## Protein content of vehicle-treated human HepG2 hepatoma cells [1-316 of 3477]

HepG2 is a widely used human hepatocellular carcinoma cell line that keeps many hepatocyte functions, including secretion of plasma proteins. These cells are the vehicle controls from a study comparing red yeast rice extract with simvastatin. They were briefly serum-starved in low-serum medium, then exposed to vehicle alone for 48 hours before whole-cell lysis.

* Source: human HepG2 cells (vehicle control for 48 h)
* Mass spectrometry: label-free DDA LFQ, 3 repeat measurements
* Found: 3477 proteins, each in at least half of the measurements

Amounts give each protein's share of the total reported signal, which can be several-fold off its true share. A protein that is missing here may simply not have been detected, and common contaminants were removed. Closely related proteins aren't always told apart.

Glyceraldehyde-3-phosphate dehydrogenase (GAPDH): 2%; Alpha-enolase (ENO1): 1.6%; Fructose-bisphosphate aldolase A (ALDOA): 1.5%; Vimentin (VIM): 1.1%; Neuroblast differentiation-associated protein AHNAK (AHNAK): 0.98%; Endoplasmic reticulum chaperone BiP (HSPA5): 0.98%; Cofilin-1 (CFL1): 0.93%; Histone H4 (H4C1): 0.93%; Annexin A2 (ANXA2): 0.88%; L-lactate dehydrogenase A chain (LDHA): 0.82%; Elongation factor 2 (EEF2): 0.79%; Protein disulfide-isomerase A3 (PDIA3): 0.72%; Transketolase (TKT): 0.7%; Calreticulin (CALR): 0.7%; Alpha-actinin-4 (ACTN4): 0.66%; Heat shock protein HSP 90-beta (HSP90AB1): 0.64%; Profilin-1 (PFN1): 0.62%; Protein disulfide-isomerase (P4HB): 0.62%; Heterogeneous nuclear ribonucleoproteins A2/B1 (HNRNPA2B1): 0.6%; Fatty acid synthase (FASN): 0.56%; 14-3-3 protein zeta/delta (YWHAZ): 0.54%.
Heat shock protein HSP 90-alpha (HSP90AA1): 0.54%; Heterogeneous nuclear ribonucleoprotein A1 (HNRNPA1): 0.53%; Nucleophosmin (NPM1): 0.52%; Galectin-1 (LGALS1): 0.52%; Clathrin heavy chain 1 (CLTC): 0.52%; Protein S100-A6 (S100A6): 0.5%; Phosphoglycerate mutase 1 (PGAM1): 0.49%; Heat shock cognate 71 kDa protein (HSPA8): 0.48%; L-lactate dehydrogenase B chain (LDHB): 0.48%; Cytoplasmic dynein 1 heavy chain 1 (DYNC1H1): 0.46%; Peroxiredoxin-1 (PRDX1): 0.44%; Protein S100-A2 (S100A2): 0.44%; Albumin (ALB): 0.44%; Triosephosphate isomerase (TPI1): 0.42%; Transitional endoplasmic reticulum ATPase (VCP): 0.42%; Peptidyl-prolyl cis-trans isomerase A (PPIA): 0.42%; Elongation factor 1-gamma (EEF1G): 0.41%; Endoplasmin (HSP90B1): 0.41%; DNA-dependent protein kinase catalytic subunit (PRKDC): 0.4%; Plastin-2 (LCP1): 0.39%; Talin-1 (TLN1): 0.39%.
Transgelin-2 (TAGLN2): 0.38%; Stress-induced-phosphoprotein 1 (STIP1): 0.36%; Nucleolin (NCL): 0.35%; Ubiquitin-like modifier-activating enzyme 1 (UBA1): 0.32%; Vinculin (VCL): 0.32%; Stress-70 protein, mitochondrial (HSPA9): 0.31%; Serpin H1 (SERPINH1): 0.31%; Alpha-actinin-1 (ACTN1): 0.31%; Pyruvate kinase PKM (PKM): 0.3%; Glutathione S-transferase P (GSTP1): 0.29%; Heterogeneous nuclear ribonucleoprotein U (HNRNPU): 0.29%; Calnexin (CANX): 0.28%; Protein disulfide-isomerase A6 (PDIA6): 0.28%; Moesin (MSN): 0.27%; Large ribosomal subunit protein eL6 (RPL6): 0.27%; High mobility group protein B1 (HMGB1): 0.27%; Fascin (FSCN1): 0.27%; Ezrin (EZR): 0.27%; Large ribosomal subunit protein eL8 (RPL7A): 0.26%; Adenosylhomocysteinase (AHCY): 0.26%; Annexin A5 (ANXA5): 0.25%.
Phosphoglycerate kinase 1 (PGK1): 0.25%; X-ray repair cross-complementing protein 5 (XRCC5): 0.24%; Large ribosomal subunit protein P2 (RPLP2): 0.24%; Peptidyl-prolyl cis-trans isomerase B (PPIB): 0.24%; Large ribosomal subunit protein uL30 (RPL7): 0.24%; X-ray repair cross-complementing protein 6 (XRCC6): 0.23%; Myoferlin (MYOF): 0.23%; Adenylyl cyclase-associated protein 1 (CAP1): 0.23%; Myosin-9 (MYH9): 0.22%; Ras GTPase-activating-like protein IQGAP1 (IQGAP1): 0.22%; Transaldolase (TALDO1): 0.22%; Elongation factor Tu, mitochondrial (TUFM): 0.22%; 14-3-3 protein theta (YWHAQ): 0.22%; 14-3-3 protein beta/alpha (YWHAB): 0.21%; Small ribosomal subunit protein uS13 (RPS18): 0.21%; Chloride intracellular channel protein 1 (CLIC1): 0.2%; Dolichyl-diphosphooligosaccharide--protein glycosyltransferase subunit 1 (RPN1): 0.2%; Spectrin beta chain, non-erythrocytic 1 (SPTBN1): 0.2%; Calmodulin-3 (CALM3/CALM2/CALM1): 0.2%; Large ribosomal subunit protein uL4 (RPL4): 0.2%; Heterogeneous nuclear ribonucleoprotein A3 (HNRNPA3): 0.2%.
14-3-3 protein epsilon (YWHAE): 0.2%; Exportin-2 (CSE1L): 0.2%; Malate dehydrogenase, mitochondrial (MDH2): 0.2%; T-complex protein 1 subunit theta (CCT8): 0.2%; ATP synthase F(1) complex subunit beta, mitochondrial (ATP5F1B): 0.2%; Small ribosomal subunit protein uS3 (RPS3): 0.2%; Annexin A1 (ANXA1): 0.19%; Eukaryotic translation initiation factor 5A-1 (EIF5A/EIF5AL1): 0.19%; Keratin, type I cytoskeletal 18 (KRT18): 0.18%; Trifunctional enzyme subunit alpha, mitochondrial (HADHA): 0.18%; Large ribosomal subunit protein eL15 (RPL15): 0.18%; 14-3-3 protein sigma (SFN): 0.18%; Src substrate cortactin (CTTN): 0.18%; ATP-dependent RNA helicase A (DHX9): 0.18%; Kinectin (KTN1): 0.18%; Non-selective voltage-gated ion channel VDAC1 (VDAC1): 0.17%; Importin subunit beta-1 (KPNB1): 0.17%; Small ribosomal subunit protein uS2 (RPSA): 0.17%; Lamin-B1 (LMNB1): 0.17%; Large ribosomal subunit protein uL2 (RPL8): 0.17%; Prothymosin alpha (PTMA): 0.17%.
Large ribosomal subunit protein eL18 (RPL18): 0.17%; Small ribosomal subunit protein RACK1 (RACK1): 0.17%; T-complex protein 1 subunit alpha (TCP1): 0.17%; Large ribosomal subunit protein uL18 (RPL5): 0.17%; T-complex protein 1 subunit gamma (CCT3): 0.17%; Malate dehydrogenase, cytoplasmic (MDH1): 0.16%; GTP-binding nuclear protein Ran (RAN): 0.16%; Eukaryotic translation initiation factor 3 subunit A (EIF3A): 0.16%; Parkinson disease protein 7 (PARK7): 0.16%; Small ribosomal subunit protein uS17 (RPS11): 0.16%; Hypoxia up-regulated protein 1 (HYOU1): 0.16%; Large ribosomal subunit protein uL10 (RPLP0): 0.15%; Hepatoma-derived growth factor (HDGF): 0.15%; Transgelin (TAGLN): 0.15%; Matrin-3 (MATR3): 0.15%; Large ribosomal subunit protein eL20 (RPL18A): 0.15%; Large ribosomal subunit protein eL13 (RPL13): 0.14%; Small ribosomal subunit protein eS19 (RPS19): 0.14%; Protein-glutamine gamma-glutamyltransferase 2 (TGM2): 0.14%; T-complex protein 1 subunit delta (CCT4): 0.14%; Peroxiredoxin-2 (PRDX2): 0.14%.
T-complex protein 1 subunit epsilon (CCT5): 0.14%; Glycogen phosphorylase, brain form (PYGB): 0.14%; NAD(P)H dehydrogenase [quinone] 1 (NQO1): 0.14%; Y-box-binding protein 1 (YBX1): 0.14%; Superoxide dismutase [Cu-Zn] (SOD1): 0.14%; C-1-tetrahydrofolate synthase, cytoplasmic (MTHFD1): 0.14%; Glutathione S-transferase omega-1 (GSTO1): 0.13%; Large ribosomal subunit protein uL11 (RPL12): 0.13%; Coatomer subunit alpha (COPA): 0.13%; Neutral alpha-glucosidase AB (GANAB): 0.13%; Small ribosomal subunit protein uS4 (RPS9): 0.13%; Glucosidase 2 subunit beta (PRKCSH): 0.13%; Acetyl-CoA acetyltransferase, cytosolic (ACAT2): 0.13%; Stathmin (STMN1): 0.13%; Ribonuclease inhibitor (RNH1): 0.13%; WD repeat-containing protein 1 (WDR1): 0.13%; Bifunctional glutamate/proline--tRNA ligase (EPRS1): 0.13%; Small ribosomal subunit protein uS7 (RPS5): 0.13%; Small ribosomal subunit protein eS7 (RPS7): 0.13%; Small ribosomal subunit protein eS8 (RPS8): 0.13%; Heterogeneous nuclear ribonucleoprotein M (HNRNPM): 0.13%.
Prohibitin-2 (PHB2): 0.13%; Small ribosomal subunit protein eS6 (RPS6): 0.12%; 26S proteasome non-ATPase regulatory subunit 2 (PSMD2): 0.12%; Adipocyte plasma membrane-associated protein (APMAP): 0.12%; ATP synthase F(1) complex subunit alpha, mitochondrial (ATP5F1A): 0.12%; Non-selective voltage-gated ion channel VDAC2 (VDAC2): 0.12%; Cytoskeleton-associated protein 4 (CKAP4): 0.12%; Complex I assembly factor ACAD9, mitochondrial (ACAD9): 0.12%; Integrin beta-1 (ITGB1): 0.12%; Heat shock 70 kDa protein 4 (HSPA4): 0.12%; Splicing factor, proline- and glutamine-rich (SFPQ): 0.12%; ATP-citrate synthase (ACLY): 0.12%; Eukaryotic translation initiation factor 2 subunit 3 (EIF2S3/EIF2S3B): 0.12%; Protein KRI1 homolog (KRI1): 0.12%; Heat shock protein beta-1 (HSPB1): 0.12%; Ran-specific GTPase-activating protein (RANBP1): 0.12%; Rho GDP-dissociation inhibitor 1 (ARHGDIA): 0.11%; Keratin, type II cytoskeletal 8 (KRT8): 0.11%; Thioredoxin (TXN): 0.11%; Large ribosomal subunit protein uL1 (RPL10A): 0.11%; Small ribosomal subunit protein uS5 (RPS2): 0.11%.
Hsc70-interacting protein (ST13): 0.11%; Alanine--tRNA ligase, cytoplasmic (AARS1): 0.11%; Histone H1.5 (H1-5): 0.11%; Thioredoxin domain-containing protein 5 (TXNDC5): 0.11%; Non-POU domain-containing octamer-binding protein (NONO): 0.11%; T-complex protein 1 subunit eta (CCT7): 0.11%; Lupus La protein (SSB): 0.11%; Polypyrimidine tract-binding protein 1 (PTBP1): 0.11%; RNA helicase (DDX3X): 0.11%; Dolichyl-diphosphooligosaccharide--protein glycosyltransferase subunit 2 (RPN2): 0.11%; Proliferating cell nuclear antigen (PCNA): 0.11%; Vigilin (HDLBP): 0.11%; Fatty acid-binding protein 5 (FABP5): 0.11%; Caveolin-1 (CAV1): 0.11%; Major vault protein (MVP): 0.11%; T-complex protein 1 subunit zeta (CCT6A): 0.11%; DNA repair nuclease/redox regulator APEX1 (APEX1): 0.11%; Aspartate aminotransferase, mitochondrial (GOT2): 0.11%; Actin-related protein 3 (ACTR3): 0.11%; Large ribosomal subunit protein uL23 (RPL23A): 0.11%; Heterogeneous nuclear ribonucleoprotein U-like protein 2 (HNRNPUL2): 0.1%.
Hexokinase-1 (HK1): 0.1%; Destrin (DSTN): 0.1%; Large ribosomal subunit protein eL27 (RPL27): 0.1%; Large ribosomal subunit protein eL28 (RPL28): 0.1%; Serine/threonine-protein phosphatase 2A 65 kDa regulatory subunit A alpha isoform (PPP2R1A): 0.1%; Unconventional myosin-Ic (MYO1C): 0.1%; 14-3-3 protein gamma (YWHAG): 0.1%; F-actin-capping protein subunit beta (CAPZB): 0.1%; 6-phosphogluconate dehydrogenase, decarboxylating (PGD): 0.1%; Farnesyl pyrophosphate synthase (FDPS): 0.1%; Small ribosomal subunit protein uS15 (RPS13): 0.1%; Glutamate dehydrogenase 1, mitochondrial (GLUD1): 0.1%; Trifunctional enzyme subunit beta, mitochondrial (HADHB): 0.1%; Cytochrome b-c1 complex subunit 2, mitochondrial (UQCRC2): 0.099%; Leucine-rich PPR motif-containing protein, mitochondrial (LRPPRC): 0.099%; Bifunctional purine biosynthesis protein ATIC (ATIC): 0.099%; Peroxiredoxin-5, mitochondrial (PRDX5): 0.099%; Large ribosomal subunit protein uL29 (RPL35): 0.099%; Transcription intermediary factor 1-beta (TRIM28): 0.098%; Small ribosomal subunit protein uS11 (RPS14): 0.097%; Large ribosomal subunit protein eL30 (RPL30): 0.097%.
Isocitrate dehydrogenase [NADP] cytoplasmic (IDH1): 0.097%; Double-stranded RNA-specific adenosine deaminase (ADAR): 0.096%; Calumenin (CALU): 0.096%; B-cell receptor-associated protein 31 (BCAP31): 0.094%; D-3-phosphoglycerate dehydrogenase (PHGDH): 0.094%; Proteasome activator complex subunit 1 (PSME1): 0.094%; Eukaryotic initiation factor 4A-I (EIF4A1): 0.094%; Small ribosomal subunit protein eS17 (RPS17): 0.093%; Poly [ADP-ribose] polymerase 1 (PARP1): 0.093%; Small ribosomal subunit protein uS12 (RPS23): 0.093%; Coatomer subunit beta (COPB1): 0.093%; Small ribosomal subunit protein eS12 (RPS12): 0.092%; Acetyl-CoA acetyltransferase, mitochondrial (ACAT1): 0.092%; Proteasome subunit alpha type-1 (PSMA1): 0.092%; Septin-2 (SEPTIN2): 0.092%; Septin (SEPT7): 0.091%; Large ribosomal subunit protein eL29 (RPL29): 0.091%; Programmed cell death 6-interacting protein (PDCD6IP): 0.09%; Far upstream element-binding protein 2 (KHSRP): 0.09%; Nuclear migration protein nudC (NUDC): 0.089%; Large ribosomal subunit protein eL19 (RPL19): 0.089%.
Cell division control protein 42 homolog (CDC42): 0.089%; Heat shock protein 105 kDa (HSPH1): 0.088%; Perilipin-3 (PLIN3): 0.088%; Peroxiredoxin-6 (PRDX6): 0.088%; Plastin-3 (PLS3): 0.087%; NADH-cytochrome b5 reductase 3 (CYB5R3): 0.087%; Poly(rC)-binding protein 1 (PCBP1): 0.087%; Histone H1.0 (H1-0): 0.087%; Small ribosomal subunit protein uS10 (RPS20): 0.087%; NSFL1 cofactor p47 (NSFL1C): 0.087%; Coatomer subunit beta' (COPB2): 0.087%; 26S proteasome non-ATPase regulatory subunit 1 (PSMD1): 0.086%; Integrin alpha-3 (ITGA3): 0.086%; Puromycin-sensitive aminopeptidase (NPEPPS): 0.085%; Vacuolar protein sorting-associated protein 35 (VPS35): 0.085%; Small ribosomal subunit protein uS9 (RPS16): 0.085%; Aldo-keto reductase family 1 member B1 (AKR1B1): 0.084%; Calpain-1 catalytic subunit (CAPN1): 0.084%; Obg-like ATPase 1 (OLA1): 0.084%; Lamin-B2 (LMNB2): 0.084%; Cystatin-B (CSTB): 0.083%.
Retinaldehyde dehydrogenase 3 (ALDH1A3): 0.083%; Aconitate hydratase, mitochondrial (ACO2): 0.083%; Elongation factor 1-beta (EEF1B2): 0.083%; Phosphoglucomutase-1 (PGM1): 0.082%; Exportin-1 (XPO1): 0.082%; Small ribosomal subunit protein eS4, X isoform (RPS4X): 0.082%; Large ribosomal subunit protein eL34 (RPL34): 0.082%; Importin-5 (IPO5): 0.081%; Arginine--tRNA ligase, cytoplasmic (RARS1): 0.081%; Ubiquitin-like protein ISG15 (ISG15): 0.081%; Proteasome subunit alpha type-7 (PSMA7): 0.081%; Large ribosomal subunit protein uL14 (RPL23): 0.081%; Myosin-10 (MYH10): 0.08%; Adenosine 5'-monophosphoramidase HINT1 (HINT1): 0.08%; Calpain small subunit 1 (CAPNS1): 0.08%; Extended synaptotagmin-1 (ESYT1): 0.08%; Enoyl-CoA hydratase, mitochondrial (ECHS1): 0.08%; Cytochrome b-c1 complex subunit 1, mitochondrial (UQCRC1): 0.08%; Myosin regulatory light chain 12A (MYL12A/MYL12B): 0.079%; Heterogeneous nuclear ribonucleoprotein F (HNRNPF): 0.079%; Thioredoxin-dependent peroxide reductase, mitochondrial (PRDX3): 0.079%.
Protein S100-A13 (S100A13): 0.079%; Delta-1-pyrroline-5-carboxylate synthase (ALDH18A1): 0.078%; Protein Niban 2 (NIBAN2): 0.078%; Proteasome activator complex subunit 2 (PSME2): 0.078%; Actin-related protein 2/3 complex subunit 2 (ARPC2): 0.078%; 10 kDa heat shock protein, mitochondrial (HSPE1): 0.077%; Fructose-bisphosphate aldolase C (ALDOC): 0.077%; DNA damage-binding protein 1 (DDB1): 0.077%; Rab GDP dissociation inhibitor beta (GDI2): 0.077%; Small ribosomal subunit protein eS25 (RPS25): 0.076%; Splicing factor 3B subunit 1 (SF3B1): 0.075%; Cytoplasmic aconitate hydratase (ACO1): 0.074%; Protein S100-A16 (S100A16): 0.073%; Proteasome subunit beta type-5 (PSMB5): 0.073%; Serine hydroxymethyltransferase, mitochondrial (SHMT2): 0.073%; Chloride intracellular channel protein 4 (CLIC4): 0.073%; Large ribosomal subunit protein eL32 (RPL32): 0.073%; Large ribosomal subunit protein uL15 (RPL27A): 0.072%; Large ribosomal subunit protein eL21 (RPL21): 0.072%; Interleukin enhancer-binding factor 2 (ILF2): 0.072%; Pre-mRNA-processing-splicing factor 8 (PRPF8): 0.072%.
UDP-glucose 6-dehydrogenase (UGDH): 0.072%; E3 ubiquitin-protein ligase HUWE1 (HUWE1): 0.072%; Nuclear mitotic apparatus protein 1 (NUMA1): 0.072%; Large ribosomal subunit protein uL6 (RPL9): 0.071%; Large ribosomal subunit protein eL31 (RPL31): 0.071%; Nascent polypeptide-associated complex subunit alpha (NACA): 0.071%; Large ribosomal subunit protein eL14 (RPL14): 0.07%; High mobility group protein B2 (HMGB2): 0.07%; ATP-dependent 6-phosphofructokinase, platelet type (PFKP): 0.07%; Peptidyl-prolyl cis-trans isomerase FKBP3 (FKBP3): 0.069%; Coronin-1B (CORO1B): 0.069%; A-kinase anchor protein 12 (AKAP12): 0.069%; Solute carrier family 25 member 3 (SLC25A3): 0.069%; Ras GTPase-activating protein-binding protein 1 (G3BP1): 0.068%; Tubulin-specific chaperone A (TBCA): 0.068%; Valine--tRNA ligase (VARS1): 0.068%; Dolichyl-diphosphooligosaccharide--protein glycosyltransferase 48 kDa subunit (DDOST): 0.068%; Staphylococcal nuclease domain-containing protein 1 (SND1): 0.068%; Myristoylated alanine-rich C-kinase substrate (MARCKS): 0.068%; Eukaryotic translation initiation factor 2 subunit 1 (EIF2S1): 0.068%; Small ribosomal subunit protein uS14 (RPS29): 0.068%.
Eukaryotic translation initiation factor 3 subunit C (EIF3C): 0.067%.

Glycolytic enzymes (GAPDH, ENO1, ALDOA, LDHA) rank at the top, as expected for a fast-growing tumour line. ER chaperones and folding enzymes of the secretory pathway (HSPA5, PDIA3, CALR, P4HB, HSP90B1) are prominent. Albumin, the main hepatocyte secretory product, also ranks among the most abundant proteins. The replicates are technical aliquots of one pooled sample made from three cultures, so biological variability is not captured.